== TG 14:0_16:1_20:4 ==

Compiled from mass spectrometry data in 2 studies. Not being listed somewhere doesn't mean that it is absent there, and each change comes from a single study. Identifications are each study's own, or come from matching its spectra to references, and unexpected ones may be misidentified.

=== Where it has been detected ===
cerebellum (Mus musculus)	2 studies
cerebral cortex (Mus musculus)	2 studies
hippocampus (Mus musculus)	2 studies
olfactory bulb (Mus musculus)	2 studies
hypothalamus (Mus musculus)	1 study
medulla (Mus musculus)	1 study
midbrain (Mus musculus)	1 study
pons (Mus musculus)	1 study
thalamus (Mus musculus)	1 study
basal ganglia (Mus musculus)	1 study

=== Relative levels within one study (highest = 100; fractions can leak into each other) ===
Mus musculus: olfactory bulb 100, cerebral cortex 89, basal ganglia 84, thalamus 75, down to pons 43

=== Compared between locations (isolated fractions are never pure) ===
cerebellum vs cerebral cortex, in brain regions of 92-week-old wild-type C57BL/6N mice: 1.9x lower (n=16)